# MAPRE2 – Microtubule-associated protein RP/EB family member 2 in Homo sapiens (entries 1 to 276 of 829)

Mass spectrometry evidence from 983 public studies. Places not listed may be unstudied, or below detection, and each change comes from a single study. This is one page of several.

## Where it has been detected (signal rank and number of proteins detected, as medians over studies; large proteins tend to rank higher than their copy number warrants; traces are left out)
platelets	rank 160 of 3100 (7 studies, 120 to 1200)
blood platelets	rank 160 of 2600 (4 studies, 88 to 210)
iPSC-derived dopaminergic neurons	rank 400 of 8800 (1 study)
premotor cortex	rank 280 of 3700 (1 study)
SEM cells	rank 450 of 8100 (1 study)
hippocampus	rank 330 of 4100 (4 studies, 220 to 590)
temporal cortex	rank 440 of 4800 (2 studies, 430 to 440)
hippocampal graft (Homo sapiens with Mus musculus)	rank 550 of 7600 (1 study)
induced neurons	rank 500 of 5900 (5 studies, 310 to 990)
brainstem	rank 410 of 4000 (1 study)
white blood cells	rank 320 of 2100 (2 studies, 260 to 390)
entorhinal cortex	rank 510 of 4800 (1 study)
HCCLM3 cells	rank 580 of 5800 (1 study)
prefrontal cortex	rank 560 of 5000 (2 studies, 500 to 620)
frontal cortex	rank 470 of 3500 (6 studies, 360 to 1500)
olfactory bulb	rank 450 of 3000 (2 studies, 410 to 490)
cerebral cortex	rank 630 of 5500 (5 studies, 320 to 1100)
HEK293T cells (Homo sapiens with Severe acute respiratory syndrome coronavirus 2)	rank 620 of 5200 (1 study)
temporal lobe	rank 550 of 3800 (1 study)
CA1 region of hippocampus	rank 650 of 5300 (1 study)
peripheral blood mononuclear cells	rank 700 of 6100 (4 studies, 340 to 1300)
middle temporal gyrus	rank 520 of 3200 (1 study)
TT cells	rank 830 of 8100 (1 study)
skin-derived mast cells	rank 610 of 4100 (1 study)
parietal cortex	rank 580 of 3700 (1 study)
sensorimotor cortex	rank 560 of 3200 (1 study)
CD4+CCR6+ T cells	rank 700 of 5000 (1 study)
occipital cortex	rank 650 of 3800 (1 study)
high-grade glioma	rank 740 of 4600 (1 study)
perirhinal cortex	rank 770 of 4900 (1 study)
thymus	rank 610 of 3100 (1 study)
white matter	rank 500 of 2000 (6 studies, 220 to 720)
cerebellum	rank 700 of 3700 (5 studies, 480 to 740)
umbilical vein endothelial cells	rank 840 of 5400 (5 studies, 580 to 1300)
midbrain organoids	rank 790 of 4400 (2 studies, 480 to 1100)
dorsolateral prefrontal cortex	rank 640 of 2800 (1 study)
glioblastoma tumor	rank 700 of 3100 (1 study)
mobilized peripheral blood CD34+ cells	rank 1200 of 8300 (1 study)
blood plasma	rank 320 of 640 (3 studies, 170 to 610)
CD34+ hematopoietic stem/progenitor cells	rank 1100 of 7000 (1 study)
iPSC-derived neuronal cells	rank 1200 of 7600 (1 study)
paraganglioma	rank 790 of 3500 (1 study)
retina	rank 870 of 4100 (2 studies, 660 to 1100)
pancreatic neuroendocrine neoplasm	rank 1100 of 7000 (1 study)
transplanted colon organoids	rank 930 of 4700 (1 study)
brain	rank 920 of 4500 (4 studies, 450 to 1400)
peripheral blood leukocytes	rank 880 of 4100 (1 study)
neurons	rank 1100 of 5800 (1 study)
cortical organoids	rank 970 of 4900 (4 studies, 820 to 1600)
synovial membrane	rank 1200 of 7000 (1 study)
interventricular septum	rank 1000 of 5400 (1 study)
MAST109 cells	rank 1300 of 8700 (1 study)
Mast97 cells	rank 1300 of 8700 (1 study)
HFFF2 cells (Homo sapiens with Human betaherpesvirus 5)	rank 1200 of 6800 (1 study)
dermal microvascular endothelial cells	rank 1200 of 6700 (2 studies, 990 to 1400)
293T cells	rank 1300 of 7600 (1 study)
HaCaT cells (Homo sapiens with Human alphaherpesvirus 1)	rank 1100 of 5800 (1 study)
substantia nigra	rank 840 of 3200 (4 studies, 540 to 1600)
293T cells (Homo sapiens with Severe acute respiratory syndrome coronavirus 2)	rank 1300 of 7600 (1 study)
endothelial cells	rank 980 of 4300 (1 study)
leukemic stem/progenitor cells	rank 1400 of 7800 (1 study)
pheochromocytoma cells	rank 930 of 3600 (1 study)
colon goblet cells	rank 1300 of 6800 (1 study)
left atrium	rank 1200 of 5300 (1 study)
iPSC-derived neurons	rank 1300 of 6800 (6 studies, 260 to 4400)
HUVEC	rank 1300 of 6300 (6 studies, 820 to 2100)
mural thrombus	rank 670 of 1700 (1 study)
LX-2 cells	rank 1400 of 7300 (2 studies, 1000 to 1700)
HEL cells	rank 1200 of 5500 (1 study)
WM239A cells	rank 1400 of 7200 (1 study)
liver spheroids	rank 1300 of 5900 (1 study)
occipital artery	rank 1100 of 4200 (1 study)
Jurkat cells	rank 1300 of 5900 (18 studies, middle half 840 to 1500)
NBL-S cells	rank 1000 of 3900 (1 study)
left ventricle myocardium	rank 880 of 2700 (1 study)
motor cortex	rank 940 of 3000 (1 study)
MOLT-16 cells	rank 990 of 3400 (1 study)
leukocytes	rank 510 of 880 (1 study)
colon organoids	rank 1500 of 7500 (1 study)
muscle-tendon tissue	rank 960 of 3000 (1 study)
cerebellar cortex	rank 680 of 1500 (1 study)
cerebral organoids	rank 1400 of 6100 (7 studies, 680 to 2700)
iPSC-derived neural cells	rank 1600 of 8300 (1 study)
dentate gyrus	rank 1200 of 4900 (1 study)
left ventricle	rank 1200 of 4700 (4 studies, 900 to 1400)
KCNR cells	rank 1700 of 8700 (1 study)
cortical neurons	rank 850 of 2200 (1 study)
iPSC-derived midbrain dopaminergic neurons	rank 1500 of 6800 (2 studies, 850 to 2200)
frontal lobe	rank 1000 of 3000 (1 study)
double-positive cells	rank 1400 of 5800 (1 study)
LOUCY cells	rank 1100 of 3600 (1 study)
pluripotent stem cell-derived neurons	rank 1200 of 4100 (1 study)
blood serum	rank 680 of 1300 (1 study)
hematopoietic stem cells	rank 1100 of 3500 (1 study)
medulla oblongata	rank 1000 of 2900 (1 study)
stem cell-derived cerebral organoids	rank 1400 of 5600 (1 study)
stratum corneum	rank 1100 of 3500 (1 study)
peripheral blood leukemia cells	rank 1400 of 5600 (3 studies, 1400 to 1900)
colorectal cancer organoids	rank 1500 of 6200 (3 studies, 1300 to 3000)
NCI-H660 cells	rank 1900 of 9500 (1 study)
iPSC-derived cardioids	rank 1300 of 4600 (1 study)
articular chondrocytes	rank 1600 of 7200 (1 study)
ECRF24 cells	rank 1100 of 3300 (1 study)
skeletal muscle fibers	rank 900 of 2200 (5 studies, 380 to 1100)
CD3+ T cells	rank 1100 of 3100 (1 study)
right atrium	rank 1400 of 5200 (2 studies, 1300 to 1500)
SU-DIPGXIII cells	rank 990 of 2600 (1 study)
Hs 578T cells	rank 1500 of 5600 (2 studies, 340 to 2600)
cartilage chondrocytes	rank 1100 of 3100 (1 study)
SK-N-BE(2)-C cells	rank 1300 of 4700 (1 study)
naive T cells	rank 1400 of 5400 (1 study)
HL-60 cells	rank 1400 of 5400 (5 studies, 880 to 2200)
valve interstitial cells	rank 1700 of 7600 (1 study)
Expi293F cells	rank 1200 of 3400 (1 study)
CD34+ bone marrow cells	rank 1300 of 4100 (1 study)
memory T cells	rank 1500 of 5500 (1 study)
COR-L24 cells	rank 1800 of 8500 (1 study)
iPSC-derived cortical neurons	rank 1500 of 5500 (2 studies, 660 to 2300)
KMS-34 cells	rank 1400 of 4700 (1 study)
liver sinusoidal endothelial cells	rank 1600 of 6800 (1 study)
MEG-01 cells	rank 1700 of 7300 (2 studies, 1000 to 2400)
Flp-In 293 cells	rank 1700 of 7700 (1 study)
CCRF-CEM cells	rank 1200 of 3600 (1 study)
JeKo-1 cells	rank 1500 of 5500 (1 study)
MOLT-4 cells	rank 1500 of 5600 (2 studies, 1400 to 1600)
SUP-T1 cells	rank 1100 of 2700 (2 studies, 990 to 1100)
JJN-3 cells	rank 1900 of 8400 (1 study)
SK-MEL-2 cells	rank 1700 of 6600 (1 study)
KGN cells	rank 1300 of 4100 (3 studies, 1100 to 2100)
Ramos cells	rank 1400 of 4500 (5 studies, 900 to 1500)
carotid atherosclerotic plaque	rank 1100 of 3000 (2 studies, 990 to 1300)
P12-ICHIKAWA cells	rank 1200 of 3300 (1 study)
KYSE-270 cells	rank 1900 of 8300 (1 study)
NB1 cells	rank 1900 of 8300 (2 studies, 1300 to 2500)
iPSC-derived astrocytes (Homo sapiens with JC polyomavirus)	rank 1800 of 7600 (1 study)
KARPAS-45 cells	rank 1200 of 3400 (1 study)
HaCaT cells	rank 1600 of 5800 (5 studies, 1100 to 2200)
lymphoma cell lines	rank 2000 of 9100 (1 study)
right ventricle myocardium	rank 1100 of 2600 (1 study)
skeletal muscle	rank 990 of 2100 (17 studies, middle half 780 to 1100)
HEL92.1.7 cells	rank 1600 of 5800 (1 study)
brain endothelial cells	rank 2000 of 8500 (1 study)
microglia	rank 1800 of 7200 (1 study)
coronary artery endothelial cells	rank 1400 of 3900 (4 studies, 650 to 2100)
telencephalic organoids	rank 1700 of 5900 (1 study)
blood outgrowth endothelial cells	rank 2000 of 8300 (1 study)
subcutaneous adipose tissue	rank 1400 of 3900 (1 study)
PEER cells	rank 1300 of 3400 (1 study)
K562 cells	rank 1700 of 6000 (20 studies, middle half 1000 to 2300)
kidney endothelial cells	rank 2000 of 8500 (1 study)
urinary bladder	rank 1500 of 4600 (1 study)
placenta barrier model	rank 1900 of 7000 (1 study)
Merkel cell carcinoma xenograft tumor (Homo sapiens with Mus musculus)	rank 2300 of 11000 (1 study)
KM12L4a cells	rank 1700 of 5600 (1 study)
HEK293T cells	rank 1600 of 5400 (44 studies, middle half 1100 to 2100)
skin organoid epidermis	rank 1900 of 7100 (1 study)
Calu-3 cells (Homo sapiens with Severe acute respiratory syndrome coronavirus 2)	rank 1900 of 7400 (4 studies, 1800 to 2900)
K029A cells	rank 1800 of 6600 (1 study)
fibroblasts (Homo sapiens with human cytomegalovirus)	rank 1800 of 6600 (1 study)
conventional CD4+ T cells	rank 1200 of 3000 (1 study)
type 2 skeletal muscle fibers	rank 980 of 1900 (1 study)
T cells	rank 1400 of 3900 (6 studies, 360 to 2200)
U937 cells	rank 1700 of 5400 (6 studies, 1100 to 2500)
mammary epithelial and breast cancer cell lines	rank 1500 of 4300 (1 study)
ME-1 cells	rank 1700 of 5800 (1 study)
HMC3 cells	rank 2100 of 8200 (1 study)
AML blasts	rank 1600 of 5000 (1 study)
trophoblast stem cells	rank 1500 of 4400 (1 study)
pancreatic tumor	rank 2100 of 8200 (2 studies, 2000 to 2200)
heart left ventricle	rank 1700 of 5500 (3 studies, 1700 to 2600)
KBM-7 cells	rank 2000 of 7500 (1 study)
thrombus	rank 970 of 1800 (2 studies, 720 to 1200)
organotypic epidermis	rank 1900 of 6700 (1 study)
endothelial colony forming cells	rank 2100 of 8300 (1 study)
pancreas	rank 1900 of 6300 (2 studies, 1400 to 2300)
HPB-ALL cells	rank 1300 of 3200 (1 study)
renal proximal tubular epithelial cells (Homo sapiens with BK polyomavirus)	rank 2000 of 7500 (1 study)
BT-549 cells	rank 2000 of 7000 (3 studies, 1200 to 2900)
monocytes	rank 1300 of 3000 (3 studies, 930 to 1700)
prostate cancer organoids	rank 2000 of 7100 (1 study)
pancreatic duct-like organoids	rank 1700 of 5200 (2 studies, 1300 to 2100)
lung	rank 2000 of 7300 (4 studies, 950 to 3400)
lung endothelial cells	rank 2200 of 8500 (1 study)
embryonic stem cells	rank 2000 of 7200 (5 studies, 1700 to 2500)
HepG2 cells	rank 1900 of 6400 (18 studies, middle half 1400 to 2300)
ALL-SIL cells	rank 1400 of 3300 (1 study)
soleus muscle	rank 1600 of 4700 (2 studies, 1300 to 1900)
RC-K8 cells	rank 2100 of 7800 (1 study)
renal proximal tubular epithelial cells	rank 2100 of 7500 (1 study)
infrarenal aorta	rank 1200 of 2300 (1 study)
TIG-3 cells	rank 2000 of 6700 (1 study)
LM2 cells	rank 2100 of 7400 (1 study)
brain microvascular endothelial cells	rank 1700 of 4900 (5 studies, 1100 to 1700)
HFFF2 cells	rank 2000 of 6700 (1 study)
type 1 skeletal muscle fibers	rank 1100 of 1900 (1 study)
spleen	rank 1400 of 3200 (1 study)
iPSC-derived cardiac cells	rank 2000 of 6800 (1 study)
KM12SM cells	rank 2000 of 6700 (1 study)
dermal lymphatic endothelial cells	rank 1700 of 4600 (1 study)
aortic endothelial cells	rank 2000 of 6100 (2 studies, 1600 to 2300)
MEL202 R625G-DEG cells	rank 2200 of 7900 (1 study)
3D bone model	rank 1400 of 3300 (1 study)
OCI cells	rank 1300 of 2900 (1 study)
neural progenitor cells	rank 2000 of 6500 (4 studies, 620 to 2300)
iPSC-derived microglia	rank 2000 of 6500 (3 studies, 1800 to 4000)
peripheral blood AML blasts	rank 1900 of 5500 (1 study)
KM12C cells	rank 2100 of 6800 (1 study)
SET-2 cells	rank 1900 of 5900 (1 study)
SK-MEL-28 cells	rank 2600 of 11000 (1 study)
heart	rank 1500 of 3500 (4 studies, 1300 to 2100)
MKN cells	rank 1200 of 2200 (1 study)
melanoma	rank 2200 of 7400 (2 studies, 1900 to 2500)
Huh7 cells (Homo sapiens with MERS coronavirus)	rank 2100 of 6900 (1 study)
pancreatic cancer cells	rank 2000 of 6300 (1 study)
metastatic pancreatic ductal adenocarcinoma tumor	rank 2100 of 7000 (1 study)
MRC-5 cells (Homo sapiens with Simian adenovirus Y25 with Severe acute respiratory syndrome coronavirus 2)	rank 2000 of 5900 (1 study)
embryoid bodies	rank 2200 of 7200 (1 study)
liver endothelial cells	rank 2400 of 8400 (1 study)
bone marrow plasma cells	rank 1700 of 4400 (2 studies, 1400 to 2000)
regulatory T cells	rank 1400 of 3100 (1 study)
CHME3 cells	rank 1600 of 3800 (1 study)
cortical plate	rank 1300 of 2600 (1 study)
diffuse intrinsic pontine glioma cells	rank 1300 of 2600 (1 study)
pancreatic islets	rank 1800 of 4700 (3 studies, 1300 to 2400)
glioblastoma cells	rank 2100 of 6400 (5 studies, 340 to 3200)
Huh1 cells	rank 2000 of 5900 (2 studies, 1600 to 2400)
craniopharyngioma	rank 1900 of 5300 (1 study)
cultured adipocytes	rank 2000 of 6000 (1 study)
MD55A3 cells	rank 2300 of 7700 (1 study)
lentoid bodies	rank 2500 of 8700 (1 study)
umbilical cord blood	rank 1200 of 2200 (1 study)
induced pluripotent stem cells	rank 2300 of 7500 (16 studies, middle half 2100 to 3100)
breast	rank 2000 of 5900 (3 studies, 1300 to 4800)
iPSC-derived cardiomyocytes	rank 2100 of 6000 (7 studies, 1100 to 3900)
intermediate monocytes	rank 1700 of 4100 (1 study)
coronary artery smooth muscle cells	rank 1600 of 3600 (2 studies, 1400 to 1800)
adrenal medulla	rank 1300 of 2400 (1 study)
SKM-1 cells	rank 2100 of 6000 (1 study)
CD8+ T cells	rank 1400 of 2600 (1 study)
mitral valve	rank 1500 of 3000 (1 study)
kidney tubular epithelial cells	rank 2600 of 9200 (1 study)
urothelial cells	rank 2300 of 7500 (1 study)
bone marrow mesenchymal progenitor cells	rank 1600 of 3500 (1 study)
vertebra	rank 2100 of 5700 (1 study)
Huh-7 Lunet cells	rank 1400 of 2700 (1 study)
adrenal gland	rank 2200 of 6300 (3 studies, 1500 to 4000)
foreskin fibroblasts	rank 2300 of 7200 (1 study)
intestinal epithelial cell monolayers	rank 2000 of 5500 (1 study)
SH-SY5Y cells	rank 2400 of 7500 (11 studies, middle half 2200 to 3200)
skull	rank 2000 of 5100 (1 study)
melanoma tumor	rank 1400 of 2700 (1 study)
differentiated neural progenitor cells	rank 2100 of 5900 (1 study)
HEK293 cells	rank 2200 of 6400 (41 studies, middle half 1700 to 3200)
urothelial cells (Homo sapiens with BK polyomavirus)	rank 2400 of 7500 (1 study)
luminal progenitor cells	rank 2100 of 5800 (1 study)
PL-21 cells	rank 2100 of 5700 (1 study)
HMy2.C1R cells	rank 2500 of 7700 (1 study)
ML-2 cells	rank 2100 of 5800 (1 study)
stem cell-derived islets	rank 1900 of 4700 (1 study)
U1 cells (Homo sapiens with Human immunodeficiency virus 1)	rank 2200 of 6400 (1 study)
WPMY-1 cells	rank 1600 of 3100 (1 study)
chronic lymphocytic leukemia cells	rank 1700 of 3800 (3 studies, 1500 to 2800)
A549-ACE2 cells	rank 2100 of 5700 (3 studies, 1200 to 2300)
GAMG cells	rank 2400 of 7000 (2 studies, 1800 to 2900)
iPSC-derived midbrain progenitor cells	rank 2300 of 6700 (1 study)
Huh7 cells (Homo sapiens with Severe acute respiratory syndrome coronavirus 2)	rank 2200 of 5900 (2 studies, 1600 to 2800)
RS4;11 cells	rank 2200 of 5800 (1 study)
enteroids	rank 2300 of 6300 (1 study)
cardiac organoids	rank 2100 of 5200 (2 studies, 1700 to 2400)
OMM2.5 cells	rank 1700 of 3400 (1 study)
esophagus	rank 2200 of 5800 (3 studies, 1600 to 2400)
HSB-2 cells	rank 1700 of 3300 (1 study)
C3A cells	rank 1700 of 3400 (1 study)
MDA-MB-415 cells	rank 1800 of 4000 (1 study)
skin mast cells	rank 1600 of 2900 (1 study)
cardiac endothelial cells	rank 2700 of 8400 (1 study)